Title: Danio rerio ank1b – Ankyrin 1, erythrocytic b

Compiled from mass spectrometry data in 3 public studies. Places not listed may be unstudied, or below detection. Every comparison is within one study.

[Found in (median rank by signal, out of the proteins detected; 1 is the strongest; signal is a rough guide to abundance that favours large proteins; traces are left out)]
  atrium  #2300 of 5300 (1 study)
  larval trunk  #3200 of 6800 (1 study)
  larva  #3100 of 6000 (1 study)